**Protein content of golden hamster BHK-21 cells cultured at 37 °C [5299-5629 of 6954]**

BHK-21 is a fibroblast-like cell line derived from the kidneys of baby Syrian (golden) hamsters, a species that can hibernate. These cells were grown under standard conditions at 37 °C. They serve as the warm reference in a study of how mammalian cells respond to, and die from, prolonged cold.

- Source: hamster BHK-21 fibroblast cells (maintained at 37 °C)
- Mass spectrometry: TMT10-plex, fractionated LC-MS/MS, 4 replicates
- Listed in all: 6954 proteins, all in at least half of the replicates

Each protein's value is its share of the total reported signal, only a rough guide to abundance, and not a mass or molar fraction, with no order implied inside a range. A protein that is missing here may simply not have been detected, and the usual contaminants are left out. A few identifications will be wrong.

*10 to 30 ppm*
ATP-binding cassette sub-family B member 10 mitochondrial (Abcb10) [A0A3Q0CZZ5]; Alpha/beta hydrolase domain-containing protein 17B (Abhd17b) [A0A1U8BT34]; Tyrosine-protein kinase (Abl2) [A0A1U8C216]; Acyl-CoA-binding domain-containing protein 5 (Acbd5) [A0A3Q0DB99]; 1-aminocyclopropane-1-carboxylate synthase-like protein 1 isoform X1 (Accs) [A0A1U8CEW1]; Beta-actin-like protein 2 isoform X1 (Actbl2) [A0A1U7QGH6]; Uncharacterized aarF domain-containing protein kinase 5 isoform X2 (Adck5) [A0A1U7R500]; Lactation elevated protein 1 (Afg1l) [A0A1U7QJ66]; Arf-GAP domain and FG repeat-containing protein 2 isoform X3 (Agfg2) [A0A1U8CA02]; Ferroptosis suppressor protein 1 (Aifm2) [A0A1U8C0V9]; Nucleic acid dioxygenase ALKBH1 (Alkbh1) [A0A3Q0DDK7]; Ankyrin repeat domain-containing protein 54 (Ankrd54) [A0A1U7QIV7]; AP-1 complex subunit gamma (Ap1g2) [A0A1U7REN1]; Arf-GAP with Rho-GAP domain ANK repeat and PH domain-containing protein 1 (Arap1) [A0A3Q0CX11]; Rho guanine nucleotide exchange factor 18 isoform X3 (Arhgef18) [A0A1U7RBH3]; ADP-ribosylation factor-like protein 6 (Arl6) [A0A1U7QM40]; Arrestin domain-containing protein 1 isoform X5 (Arrdc1) [A0A1U8CH70]; Arf-GAP with SH3 domain ANK repeat and PH domain-containing protein 2 (Asap2) [A0A3Q0D965].
ATR-interacting protein isoform X2 (Atrip) [A0A3Q0CTE3]; Ataxin-1-like (Atxn1l) [A0A1U8BV43]; ubiquitinyl hydrolase 1 (Atxn3) [A0A1U8BVV4]; Axin-1 (Axin1) [A0A1U7R886]; Bcl-2-like protein 1 (Bcl2l1) [A0A1U7QU73]; B-cell CLL/lymphoma 7 protein family member B isoform X2 (Bcl7b) [A0A1U7QTB3]; Biogenesis of lysosome-related organelles complex 1 subunit 6 (Bloc1s6) [A0A1U7QLG7]; Golgin-45 (Blzf1) [A0A1U7QNQ7]; Zinc finger protein basonuclin-2 (Bnc2) [A0A3Q0DAA4]; Protein BRICK1 (Brk1) [A0A1U7Q3M5]; Mitotic checkpoint serine/threonine-protein kinase BUB1 (Bub1) [A0A3Q0CN53]; Carbonic anhydrase (Ca5b) [A0A1U7QKP5]; E3 ubiquitin-protein ligase CBL (Cbl) [A0A1U7QA46]; E3 SUMO-protein ligase CBX4 (Cbx4) [A0A1U7QD73]; Coiled-coil and C2 domain-containing protein 2A isoform X2 (Cc2d2a) [A0A1U8BWT3]; Cell division cycle-associated protein 2 isoform X2 (Cdca2) [A0A1U8CA48]; Cyclin-dependent kinase inhibitor 1B (Cdkn1b) [A0A3Q0CV01]; Histone H3-like centromeric protein A (Cenpa) [A0A1U8BVY2].
Centrosomal protein of 76 kDa (Cep76) [A0A1U7QWM5]; Centrosomal protein of 78 kDa isoform X2 (Cep78) [A0A3Q0CFE8]; Probable inactive glycosyltransferase 25 family member 3 isoform X4 (Cercam) [A0A1U8CP05]; Cilia- and flagella-associated protein 36 (Cfap36) [A0A1U7Q611]; Gamma-glutamylcyclotransferase (Chac2) [A0A1U7QXQ5]; Charged multivesicular body protein 7 (Chmp7) [A0A1U7QCL6]; Carbohydrate sulfotransferase (Chst12) [A0A1U7QJ49]; Hexosyltransferase (Chsy1) [A0A1U8CLE5]; Cip1-interacting zinc finger protein (Ciz1) [A0A3Q0CFE1]; Protein CLEC16A isoform X9 (Clec16a) [A0A3Q0DFS5]; Protein cornichon homolog 4 (Cnih4) [A0A1U8C560]; poly(A)-specific ribonuclease (Cnot8) [A0A3Q0CNC3]; COMM domain-containing protein 9 (Commd9) [A0A1U7Q362]; COP9 signalosome complex subunit 8 (Cops8) [A0A1U7R6Y5]; Cleavage and polyadenylation specificity factor subunit 4 (Cpsf4) [A0A1U7QVH1]; Protein cereblon (Crbn) [A0A1U8BEL3]; Casein kinase I isoform gamma-1 (Csnk1g1) [A0A3Q0CYY2]; Alpha-catulin (Ctnnal1) [A0A3Q0D140].
Cullin-7 isoform X2 (Cul7) [A0A3Q0CNN9]; Normal mucosa of esophagus-specific gene 1 protein (CUNH15orf48) [A0A1U7Q9D3]; Immortalization up-regulated protein isoform X2 (CUNH19orf33) [A0A1U8CMS4]; Friend virus susceptibility protein 1 isoform X2 (CUNH19orf48) [A0A1U8CV83]; Protein C1orf43 homolog isoform X4 (CUNH1orf43) [A0A3Q0D6C4]; UPF0769 protein C21orf59 homolog (CUNH21orf59) [A0A1U7QK14]; UPF0538 protein C2orf76 homolog (CUNH2orf76) [A0A1U7QLX3]; UPF0462 protein C4orf33 homolog (CUNH4orf33) [A0A1U8BY84]; Uncharacterized protein C7orf26 homolog (CUNH7orf26) [A0A1U7QVJ9]; Telomere length and silencing protein 1 homolog (CUNH9orf78) [A0A1U7R1J5]; Uncharacterized protein C9orf85 homolog isoform X1 (CUNH9orf85) [A0A1U7Q2R7]; Pre-mRNA-splicing factor CWC25 homolog (Cwc25) [A0A3Q0CZE1]; M7GpppN-mRNA hydrolase isoform X2 (Dcp2) [A0A3Q0CP36]; DCN1-like protein (Dcun1d3) [A0A1U8BSV3]; Protein DENND6A (Dennd6a) [A0A1U7QRK1]; Derlin (Derl1) [A0A1U7QZX6]; RNA helicase (Dhx40) [A0A3Q0D2H5]; protein diaphanous homolog 3 (Diaph3) [A0A3Q0CRV1].
Dynein heavy chain 17 axonemal (Dnah17) [A0A1U7QBD2]; DnaJ homolog subfamily B member 4 (Dnajb4) [A0A1U8CGS4]; Diphthine--ammonia ligase (Dph6) [A0A1U7Q5G3]; Probable C-mannosyltransferase DPY19L1 isoform X2 (Dpy19l1) [A0A3Q0D378]; Kinetochore-associated protein DSN1 homolog isoform X2 (Dsn1) [A0A3Q0DEX6]; protein-tyrosine-phosphatase (Dusp12) [A0A1U7QRH1]; EEF1A lysine methyltransferase 1 (Eef1akmt1) [A0A1U7QJP1]; Enhancer of polycomb homolog (Epc1) [A0A1U7QSM5]; Ellis-van Creveld syndrome protein isoform X3 (Evc) [A0A3Q0CQ34]; Protein FAM160B2 (Fam160b2) [A0A1U7Q6N6]; Protein FAM172A (Fam172a) [A0A3Q0CEE1]; protein FAM208B (Fam208b) [A0A1U8BS96]; Mitotic spindle-associated MMXD complex subunit MIP18 (Fam96b) [A0A1U7QGY1]; Filamin-binding LIM protein 1 (Fblim1) [A0A3Q0D9E3]; F-box/LRR-repeat protein 18 (Fbxl18) [A0A1U7QVK1]; Fibroblast growth factor (Fgf13) [A0A3Q0DFQ1]; Protein flightless-1 homolog isoform X1 (Flii) [A0A1U7QK32]; Forkhead box protein O1 (Foxo1) [A0A1U7QNC7].
Ferric-chelate reductase 1 (Frrs1) [A0A1U8CE63]; GRB2-associated-binding protein 1 (Gab1) [A0A1U7Q284]; Aldose 1-epimerase (Galm) [A0A1U7QJP2]; Polypeptide N-acetylgalactosaminyltransferase (Galnt7) [A0A1U7QM96]; Growth arrest-specific protein 1 (Gas1) [A0A3Q0D448]; Vitamin D-binding protein (Gc) [A0A1U8BMS0]; GC-rich sequence DNA-binding factor 2 isoform X1 (Gcfc2) [A0A1U8C5H1]; Golgi-associated plant pathogenesis-related protein 1 isoform X2 (Glipr2) [A0A1U7QH45]; Glutaredoxin-1 (Glrx) [A0A1U7Q6I3]; Glucocorticoid modulatory element-binding protein 2 isoform X3 (Gmeb2) [A0A1U8BY47]; Glia maturation factor (Gmfg) [A0A3Q0CE64]; Guanine Nucleotide-binding protein subunit beta-like protein 1 (Gnb1l) [A0A1U7QYT4]; N-acetylglucosamine-1-phosphotransferase subunit gamma (Gnptg) [A0A1U7QV75]; Golgi phosphoprotein 3-like (Golph3l) [A0A3Q0DDJ4]; GPN-loop GTPase (Gpn1) [A0A1U7QGR9]; Genetic suppressor element 1 isoform X1 (Gse1) [A0A1U8BV16]; Eukaryotic peptide chain release factor GTP-binding subunit ERF3B (Gspt2) [A0A1U7R5Y6]; Adenosine 5'-monophosphoramidase HINT3 (Hint3) [A0A1U7Q6K1].
small monomeric GTPase (Hras) [A0A3Q0CLQ6]; 3 beta-hydroxysteroid dehydrogenase type 7 isoform X2 (Hsd3b7) [A0A1U8BIA1]; Heat shock 70 kDa protein 1-like (Hspa1l) [A0A1U7R665]; Checkpoint protein (Hus1) [A0A1U7QXN2]; HECT-type E3 ubiquitin transferase (Huwe1) [A0A1U7R4V7]; Protein-S-isoprenylcysteine O-methyltransferase (Icmt) [A0A1U7R1V2]; Intraflagellar transport protein 22 homolog (Ift22) [A0A3Q0CGZ2]; Tyrosine-protein kinase receptor (Igf1r) [A0A1U8CU03]; Alpha-internexin (Ina) [A0A1U7Q4D8]; INO80 complex subunit B isoform X2 (Ino80b) [A0A1U7QSQ2]; Immunity-related GTPase family Q protein (Irgq) [A0A1U7QUM3]; Tyrosine-protein kinase (Itk) [A0A1U7Q7L8]; KAT8 regulatory NSL complex subunit 3 (Kansl3) [A0A3Q0CUD0]; [histone H3]-trimethyl-L-lysine(4) demethylase (Kdm5a) [A0A1U8BQG0]; [histone H3]-trimethyl-L-lysine(27) demethylase (Kdm6a) [A0A3Q0D6Y4]; Uncharacterized protein KIAA1109 homolog (Kiaa1109) [A0A3Q0CRA9]; Myogenesis-regulating glycosidase (Kiaa1161) [A0A1U8CHE1]; Histone-lysine N-methyltransferase (Kmt2a) [A0A3Q0CNY3].
tRNA wybutosine-synthesizing protein 4 (Lcmt2) [A0A1U7QIX9]; LIM domain-containing protein 1 (Limd1) [A0A1U7QMV0]; LIM domain kinase 2 (Limk2) [A0A3Q0CHW7]; Hormone-sensitive lipase (Lipe) [A0A1U8CPJ8]; Cytochrome c oxidase assembly protein COX16 homolog mitochondrial (LOC101823378) [A0A1U7QTR7]; NADPH-dependent diflavin oxidoreductase 1 (LOC101823625) [A0A1U7R6E3]; Small ribosomal subunit protein uS5 (LOC101824459) [A0A1U8CJI2]; baculoviral IAP repeat-containing protein 1b-like (LOC101825710) [A0A3Q0CF71]; Protein FAM83D (LOC101827915) [A0A1U7QZ25]; La-related protein 1B isoform X1 (LOC101831041) [A0A1U8BYE3]; Mitotic-spindle organizing protein 2-like (LOC101831594) [A0A1U7QEU8]; Keratin type II cytoskeletal 7 (LOC101833224) [A0A1U7Q9T5]; Cyclin-Y-like protein 1 (LOC101833570) [A0A1U7RG82]; Small ribosomal subunit protein uS5 (LOC101834330) [A0A1U8D127]; Signal transducer and activator of transcription (LOC101835654) [A0A3Q0CFM9]; Placenta-expressed transcript 1 protein (LOC101835754) [A0A3Q0CP87]; Ankyrin repeat and zinc finger domain-containing protein 1-like (LOC101836343) [A0A1U7R6V4]; Protein FAM76A-like (LOC101837280) [A0A3Q0DCD0].
Protein mago nashi homolog (LOC101837501) [A0A1U7RG90]; Golgi pH regulator (LOC101838438) [A0A1U7R2H1]; Isochorismatase domain-containing protein 2 (LOC101839336) [A0A1U8CKR7]; Histone H1.5-like (LOC101839560) [A0A1U8BSH4]; Histone H3 (LOC101840088) [A0A1U7QAZ8]; Leucine-rich repeat-containing protein 15 (LOC101840888) [A0A1U7QXH4]; receptor protein-tyrosine kinase (LOC101840973) [A0A1U8CKJ8]; Segment polarity protein dishevelled homolog DVL-2-like (LOC101842137) [A0A1U7RJY8]; Glucose-induced degradation protein 8 homolog (LOC101843299) [A0A1U7RA18]; WD repeat-containing protein 19-like (LOC101844097) [A0A1U7QYG4]; Tubulin beta chain (LOC106020738) [A0A1U8BII7]; Peptidyl-prolyl cis-trans isomerase A (LOC106022166) [A0A1U8CEK0]; Protein FAM111A-like (LOC106022413) [A0A1U8CW06]; Tripartite motif-containing protein 30A-like (LOC106022651) [A0A3Q0CEV6]; GrpE protein homolog 2 mitochondrial (LOC106022859) [A0A1U8D2B7]; diphthine methyl ester synthase (LOC106022935) [A0A1U8CV67]; Low-density lipoprotein receptor-related protein 4-like (LOC106023059) [A0A1U8D301]; General transcription factor IIH subunit 1-like (LOC106023063) [A0A3Q0CHC8].
Protein C12orf4 homolog (LOC110339827) [A0A3Q0CIU0]; Myosin regulatory light chain 12B (LOC110340056) [A0A3Q0CHM4]; General transcription factor 3C polypeptide 3-like (LOC110342913) [A0A3Q0D962]; LisH domain-containing protein ARMC9 (LOC110343134) [A0A3Q0DAI9]; Leucine-rich repeat and calponin homology domain-containing protein 4 isoform X3 (Lrch4) [A0A1U8C9Y5]; Leucine zipper putative tumor suppressor 2 isoform X1 (Lzts2) [A0A3Q0D923]; MAP kinase-activated protein kinase 3 (Mapkapk3) [A0A1U7QIY8]; Microtubule-associated protein RP/EB family member 2 (Mapre2) [A0A1U7Q3C8]; Mediator of RNA polymerase II transcription subunit 15 (Med15) [A0A1U8CF00]; Mediator of RNA polymerase II transcription subunit 22 (Med22) [A0A1U7R196]; Methyltransferase-like 26 (Mettl26) [A0A1U7R890]; tRNA N(3)-methylcytidine methyltransferase (Mettl2a) [A0A1U7QDX9]; Methyltransferase-like protein 5 (Mettl5) [A0A1U8C260]; Mitofusin-2 (Mfn2) [A0A1U7QI16]; MAX gene-associated protein isoform X2 (Mga) [A0A3Q0CZU2]; alpha-1 6-mannosyl-glycoprotein 6-beta-N-acetylglucosaminyltransferase (Mgat5) [A0A1U8C8T3]; Microsomal glutathione S-transferase 3 (Mgst3) [A0A1U7QNS9]; Mesoderm induction early response protein 2 isoform X3 (Mier2) [A0A3Q0DBK8].
MIF4G domain-containing protein isoform X1 (Mif4gd) [A0A1U8BZ98]; Cyanocobalamin reductase / alkylcobalamin dealkylase (Mmachc) [A0A1U7Q7T0]; Adenylyltransferase and sulfurtransferase MOCS3 (Mocs3) [A0A1U7QA75]; Vacuolar fusion protein MON1 homolog (Mon1b) [A0A3Q0CVD6]; Large ribosomal subunit protein mL51 (Mrpl51) [A0A1U7QQU2]; 28S ribosomal protein S14 mitochondrial (Mrps14) [A0A1U7QNM9]; Myb/SANT-like DNA-binding domain-containing protein 2 (Msantd2) [A0A1U8BMK8]; Mitochondrial fission regulator (Mtfr1l) [A0A1U7QUV8]; Phosphatidylinositol-3 5-bisphosphate 3-phosphatase (Mtmr1) [A0A3Q0CF84]; Myeloid differentiation primary response protein MyD88 (Myd88) [A0A1U7QWE5]; Myosin-7B (Myh7b) [A0A3Q0DEW7]; NEDD4-binding protein 2-like 2 (N4bp2l2) [A0A3Q0D7Y3]; arylamine N-acetyltransferase (Nat2) [A0A1U7Q2H3]; Nuclear receptor coactivator 5 isoform X1 (Ncoa5) [A0A1U7RDQ8]; Nuclear distribution protein nudE homolog 1 isoform X2 (Nde1) [A0A3Q0D2W6]; NEDD4 family-interacting protein 2 (Ndfip2) [A0A1U7QBJ2]; NADH dehydrogenase [ubiquinone] 1 alpha subcomplex subunit 11 (Ndufa11) [A0A1U7QLE0]; Neurofascin (Nfasc) [A0A3Q0CH44].
Nuclear factor 1 (Nfib) [A0A1U8CP33]; NF-kappa-B inhibitor beta (Nfkbib) [A0A1U7R5B6]; Nocturnin (Noct) [A0A1U7QR90]; Nuclear receptor subfamily 2 group C member 1 (Nr2c1) [A0A3Q0CM36]; Protein NRDE2 homolog (Nrde2) [A0A1U7Q984]; Nuclear respiratory factor 1 isoform X1 (Nrf1) [A0A3Q0CZ98]; Nurim (Nrm) [A0A1U8D105]; Kinetochore-associated protein NSL1 homolog isoform X2 (Nsl1) [A0A1U7QX69]; Nuclear fragile X mental retardation-interacting protein 1 (Nufip1) [A0A3Q0CL77]; Numb-like protein isoform X2 (Numbl) [A0A1U8D0E5]; P2X purinoceptor (P2rx4) [A0A3Q0D7K4]; polynucleotide adenylyltransferase (Papolg) [A0A1U7QBQ4]; Poly(RC)-binding protein 4 isoform X4 (Pcbp4) [A0A1U8CA56]; Protein-L-isoaspartate O-methyltransferase domain-containing protein 2 (Pcmtd2) [A0A1U8C8H6]; Peroxisome assembly protein 12 (Pex12) [A0A1U8C2V6]; Peroxisomal targeting signal 1 receptor (Pex5) [A0A3Q0CKA0]; Glucose 1 6-bisphosphate synthase (Pgm2l1) [A0A1U7QVL5]; PHD finger protein 23 isoform X1 (Phf23) [A0A1U7Q8E4].
Phosphatidylinositol 3-kinase regulatory subunit alpha (Pik3r1) [A0A1U7Q814]; Pirin (Pir) [A0A3Q0CS01]; Plakophilin-2 isoform X1 (Pkp2) [A0A1U7QYS4]; Pleckstrin homology domain-containing family F member 2 (Plekhf2) [A0A1U7QHL5]; Pleckstrin homology domain-containing family M member 1 isoform X2 (Plekhm1) [A0A3Q0CJS2]; Proteolipid protein 2 (Plp2) [A0A1U7R0T9]; N-fatty-acyl-amino acid synthase/hydrolase PM20D1 (Pm20d1) [A0A3Q0CFY4]; Xaa-Arg dipeptidase (Pm20d2) [A0A3Q0D403]; Arginine/serine-rich protein PNISR isoform X1 (Pnisr) [A0A1U7Q3P1]; DNA polymerase delta subunit 2 (Pold2) [A0A3Q0CAA7]; DNA-directed RNA polymerase II subunit RPB4 (Polr2d) [A0A1U7QG44]; DNA-directed RNA polymerase III subunit RPC5 isoform X3 (Polr3e) [A0A3Q0CR16]; Protein-serine O-palmitoleoyltransferase porcupine (Porcn) [A0A1U8CKF8]; Periostin isoform X2 (Postn) [A0A1U7QYR1]; E3 ubiquitin-protein ligase PPP1R11 (Ppp1r11) [A0A1U7RES6]; Protein phosphatase 1 regulatory subunit 14 (Ppp1r14a) [A0A3Q0CF55]; Serine/threonine-protein phosphatase 2A 56 kDa regulatory subunit (Ppp2r5a) [A0A3Q0DAT3]; PRA1 family protein (Praf2) [A0A1U7QSK2].
PH and SEC7 domain-containing protein 4 isoform X2 (Psd4) [A0A3Q0DCV4]; Phosphatidylserine synthase (Ptdss1) [A0A3Q0CP89]; Glutamyl-tRNA(Gln) amidotransferase subunit A mitochondrial (Qrsl1) [A0A1U7QJ04]; Rab11 family-interacting protein 5 isoform X2 (Rab11fip5) [A0A1U8BR16]; Rab9 effector protein with kelch motifs (Rabepk) [A0A1U7QVY0]; Cell cycle checkpoint protein RAD1 isoform X1 (Rad1) [A0A1U8C7T6]; Cell cycle checkpoint protein RAD17 isoform X1 (Rad17) [A0A1U8CTX3]; Retinoic acid-induced protein 1 (Rai1) [A0A1U8BU18]; Ral GTPase-activating protein subunit alpha-2 (Ralgapa2) [A0A3Q0CUD6]; Ras association domain-containing protein 9 (Rassf9) [A0A1U7Q8V4]; RNA-binding protein 10 isoform X5 (Rbm10) [A0A1U7RCC8]; Receptor expression-enhancing protein (Reep1) [A0A3Q0CVC1]; RELT-like protein 1 (Rell1) [A0A3Q0CXJ3]; RNA exonuclease 1 homolog isoform X1 (Rexo1) [A0A1U7R8J0]; RING-type E3 ubiquitin transferase (Rmnd5a) [A0A3Q0D1B4]; RING finger protein 121 (Rnf121) [A0A3Q0CX14]; E3 ubiquitin-protein ligase RNF (Rnf185) [A0A3Q0CNS5]; RING finger protein 219 (Rnf219) [A0A1U7QE43].
E3 ubiquitin-protein ligase NRDP1 (Rnf41) [A0A1U7QIN8]; Reactive oxygen species modulator 1 (Romo1) [A0A1U7QRQ4]; Probable ribosome biogenesis protein RLP24 (Rsl24d1) [A0A1U7QJX0]; RING finger and SPRY domain-containing protein 1 (Rspry1) [A0A1U8CH09]; S phase cyclin A-associated protein in the endoplasmic reticulum (Scaper) [A0A1U8BM88]; Succinate dehydrogenase assembly factor 3 (Sdhaf3) [A0A1U7R825]; Protein transport protein Sec61 subunit alpha (Sec61a2) [A0A3Q0D8M1]; Selenoprotein K (Selenok) [A0A3Q0D3I0]; Selenoprotein O (Selenoo) [A0A3Q0CF97]; Selenoprotein S (Selenos) [A0A1U7RA78]; Semaphorin-3A (Sema3a) [A0A1U8CS57]; Sestrin-1 isoform X2 (Sesn1) [A0A1U7QRQ7]; Splicing factor 3B subunit 5 (Sf3b5) [A0A1U8D3M7]; SH3 domain-containing protein 19 (Sh3d19) [A0A3Q0D680]; SID1 transmembrane family member 2 isoform X4 (Sidt2) [A0A1U7QCL4]; Homeobox protein SIX4 (Six4) [A0A1U7QIA3]; Solute carrier family 25 member 33 isoform X2 (Slc25a33) [A0A1U8CAT4]; Solute carrier family 2 facilitated glucose transporter member 9 isoform X4 (Slc2a9) [A0A1U8BLB0].
zinc transporter 1 (Slc30a1) [A0A3Q0DCD4]; CMP-sialic acid transporter isoform X2 (Slc35a1) [A0A1U7QTZ1]; UDP-glucuronic acid/UDP-N-acetylgalactosamine transporter (Slc35d1) [A0A1U7QSQ9]; Metal cation symporter ZIP14 (Slc39a14) [A0A1U8C1S5]; Large neutral amino acids transporter small subunit 2 (Slc7a8) [A0A3Q0DBW6]; U4/U6.U5 small nuclear ribonucleoprotein 27 kDa protein (Snrnp27) [A0A1U7QCS8]; U11/U12 small nuclear ribonucleoprotein 35 kDa protein (Snrnp35) [A0A1U7R6K4]; Snurportin-1 (Snupn) [A0A1U8BXH4]; Sorting nexin-16 (Snx16) [A0A1U7QG42]; Sorting nexin-21 (Snx21) [A0A1U7RB50]; Sorbin and SH3 domain-containing protein 1 isoform X9 (Sorbs1) [A0A3Q0CI92]; Kinetochore protein Spc24 (Spc24) [A0A1U7R0M7]; Signal peptide peptidase-like 2B isoform X4 (Sppl2b) [A0A1U8CGD3]; protein-serine/threonine phosphatase (Ssh3) [A0A1U7QBH3]; Sjoegren syndrome nuclear autoantigen 1 (Ssna1) [A0A1U7R908]; Double-stranded RNA-binding protein Staufen homolog 2 (Stau2) [A0A1U8BFV6]; Serine/threonine-protein kinase 4 (Stk4) [A0A3Q0DFR7]; Syntaxin-17 (Stx17) [A0A3Q0D5J4].
SUN domain-containing ossification factor isoform X6 (Suco) [A0A3Q0CLV2]; TAF6-like RNA polymerase II p300/CBP-associated factor-associated factor 65 kDa subunit 6L (Taf6l) [A0A1U7QB79]; Transgelin (Tagln3) [A0A1U7QLN0]; Transcription factor 12 (Tcf12) [A0A3Q0CYW4]; Transcobalamin-2 (Tcn2) [A0A1U7QJM1]; Tyrosyl-DNA phosphodiesterase 1 isoform X4 (Tdp1) [A0A3Q0CH71]; rRNA adenine N(6)-methyltransferase (Tfb2m) [A0A1U7QSK0]; Mitochondrial import inner membrane translocase subunit (Timm10) [A0A1U7Q397]; TIMELESS-interacting protein (Tipin) [A0A1U7QK42]; Toll-like receptor 3 (Tlr3) [A0A1U7QIC2]; Transmembrane and coiled-coil domain-containing protein 6 isoform X1 (Tmco6) [A0A1U7QBY5]; Transmembrane protein 127 (Tmem127) [A0A1U7QJ26]; Phosphatidylinositol-4 5-bisphosphate 4-phosphatase (Tmem55b) [A0A1U7RFB3]; Transmembrane protein 87B isoform X1 (Tmem87b) [A0A1U7QLJ9]; Torsin-3A (Tor3a) [A0A1U7QFS1]; Two pore calcium channel protein 1 isoform X2 (Tpcn1) [A0A1U8CHT2]; TNF receptor-associated factor (Traf2) [A0A1U7QYG6]; TNF receptor-associated factor 6 (Traf6) [A0A1U8C5B2].
Trafficking protein particle complex subunit (Trappc1) [A0A1U7QHI2]; Multifunctional methyltransferase subunit TRM112-like protein (Trmt112) [A0A1U7Q2T8]; Zinc finger transcription factor Trps1 (Trps1) [A0A3Q0CP34]; Sulfurtransferase (Tst) [A0A3Q0CF03]; Thiosulfate sulfurtransferase/rhodanese-like domain-containing protein 2 isoform X2 (Tstd2) [A0A1U8CHC7]; Tetratricopeptide repeat protein 9C (Ttc9c) [A0A1U7Q2T2]; TELO2-interacting protein 1 homolog (Tti1) [A0A1U7QZU1]; Thioredoxin-interacting protein (Txnip) [A0A1U7RCH9]; Ubiquitin-conjugating enzyme E2 A isoform X1 (Ube2a) [A0A1U7QP78]; E3 ubiquitin-protein ligase UBR7 (Ubr7) [A0A1U7Q972]; Vesicle-associated membrane protein 2 (Vamp2) [A0A1U7QJX2]; Vesicle-associated membrane protein 3 (Vamp3) [A0A1U8CIN2]; Vascular endothelial growth factor C isoform X2 (Vegfc) [A0A3Q0CJM3]; von Hippel-Lindau disease tumor suppressor isoform X2 (Vhl) [A0A1U7Q8K7]; Vacuole membrane protein 1 (Vmp1) [A0A3Q0CXA9]; non-specific serine/threonine protein kinase (Vrk2) [A0A3Q0CSD0]; Protein Wiz isoform X5 (Wiz) [A0A1U8CGC5]; Telomerase Cajal body protein 1 (Wrap53) [A0A1U7Q2A0].
Abscission/NoCut checkpoint regulator isoform X2 (Zfyve19) [A0A1U8CML5]; Zinc finger protein 280D isoform X2 (Znf280d) [A0A1U8BWB5]; Zinc finger protein 346 (Znf346) [A0A1U7R364]; Zinc finger protein 668 (Znf668) [A0A1U7Q566]; Zinc finger protein 687 (Znf687) [A0A1U8CUX3]; Zinc finger protein 771 isoform X2 (Znf771) [A0A1U7QBZ1]; U2 small nuclear ribonucleoprotein auxiliary factor 35 kDa subunit-related protein 2 (Zrsr2) [A0A1U7QA14].